## Protoporphyrin IX

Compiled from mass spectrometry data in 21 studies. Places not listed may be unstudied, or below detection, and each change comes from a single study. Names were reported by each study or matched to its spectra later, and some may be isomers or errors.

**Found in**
- feces (Homo sapiens)	3 studies
- colon contents (Mus musculus)	2 studies
- cecal contents (Mus musculus)	2 studies
- blood plasma (Rattus norvegicus)	2 studies
- skeletal muscle (Bos taurus)	1 study
- pluripotent stem cells (Homo sapiens)	1 study
- glioblastoma neurospheres (Mus musculus)	1 study
- placenta (Mus musculus)	1 study
- feces (Mus musculus)	1 study
- blood plasma (Mus musculus)	1 study
- cecum (Mus musculus with Escherichia coli)	1 study
- cecum (Mus musculus)	1 study
- liver (Mus musculus)	1 study
- heart (Mus musculus)	1 study
- stomach contents (Mus musculus)	1 study
- proximal small intestine contents (Mus musculus)	1 study
- mid small intestine contents (Mus musculus)	1 study
- distal small intestine contents (Mus musculus)	1 study
- amniotic fluid (Rattus norvegicus)	1 study
- cerebral cortex (Rattus norvegicus)	1 study
- blood plasma (Tamiasciurus hudsonicus)	1 study
- feces (microbial community with Homo sapiens)	1 study

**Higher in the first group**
- post-stroke depression model vs sham operation [brain cortex of rats]: 2.4-fold (n=6)
- age 24 months vs birth [feces of infants and young children]: 2.1-fold (n=40)
- colorectal cancer vs healthy controls [human feces]: 14-fold (n=30)